== Small molecules identified in human feces by untargeted LC-MS/MS ==

Human stool samples were extracted and analysed by reversed-phase liquid chromatography coupled to tandem mass spectrometry in positive ion mode. Compounds were named by matching their fragmentation spectra to reference libraries, so the list covers only molecules with library spectra and is not a full inventory of the fecal metabolome. Feces holds a mixture of host-derived, dietary and gut-microbial metabolites.

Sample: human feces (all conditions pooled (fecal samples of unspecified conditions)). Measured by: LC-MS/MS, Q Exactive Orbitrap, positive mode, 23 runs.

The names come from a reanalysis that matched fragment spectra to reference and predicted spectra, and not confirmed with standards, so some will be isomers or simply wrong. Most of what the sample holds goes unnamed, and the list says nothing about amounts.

Lithocholic acid: identified in 22 of 23 runs; Tyrosine: identified in 22 of 23 runs; 12-Ketolithocholic acid: identified in 20 of 23 runs; Pantothenic acid: identified in 20 of 23 runs; Tetrahydroharman-3-carboxylic acid: identified in 15 of 23 runs; Dehydrocholic acid: identified in 10 of 23 runs; Enterolactone: identified in 10 of 23 runs; Tyrosyl-proline: identified in 10 of 23 runs; Tyrosyl-Valine: identified in 7 of 23 runs; Androstanedione: identified in 5 of 23 runs; Azelaic acid: identified in 5 of 23 runs; Glycocholic acid: identified in 4 of 23 runs; Phenylacetic acid: identified in 4 of 23 runs; Syringic acid: identified in 4 of 23 runs; Trp-Pro: identified in 4 of 23 runs; gamma-Glutamylmethionine: identified in 3 of 23 runs.
3a-7,12-Diketo-cholanic acid: identified in 2 of 23 runs; Androsta-1,4-diene-3,17-dione: identified in 2 of 23 runs; Citrulline: identified in 2 of 23 runs; Fructosyl-lysine: identified in 2 of 23 runs; Indolelactic acid: identified in 2 of 23 runs; N,N'-Diacetylcadaverine: identified in 2 of 23 runs; Urocanic acid: identified in 2 of 23 runs.

Bile acids are prominent, including lithocholic acid and 12-ketolithocholic acid, which are secondary bile acids formed by gut bacteria, alongside conjugated glycocholic acid. Several other entries are typical products of microbial metabolism of dietary compounds, such as enterolactone from plant lignans, indolelactic acid from tryptophan and phenylacetic acid from phenylalanine. Plant-derived molecules such as syringic acid most likely come from the diet.